ppk, Polyphosphate kinase in Akkermansia muciniphila [B2UQN5]

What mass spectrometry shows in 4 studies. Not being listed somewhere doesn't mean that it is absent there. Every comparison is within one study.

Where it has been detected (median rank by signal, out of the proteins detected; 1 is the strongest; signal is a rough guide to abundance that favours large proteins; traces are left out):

  cultured cells  rank 390 of 1100 (2 studies, 160 to 620)

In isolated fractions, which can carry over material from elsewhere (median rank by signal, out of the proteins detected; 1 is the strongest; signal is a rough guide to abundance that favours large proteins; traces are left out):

  cultured cells, extracellular vesicles  rank 340 of 1200 (1 study)

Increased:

  added Akkermansia muciniphila vs Bacteroides caecimuris alone, in control mice — feces of gnotobiotic mice colonized with Bacteroides caecimuris — quantified only in wild type, +Akkermansia (n=6)
  added Akkermansia muciniphila vs Bacteroides caecimuris alone, in Hsp60-deleted mice — feces of gnotobiotic mice colonized with Bacteroides caecimuris — quantified only in Hsp60 deletion, +Akkermansia (n=6)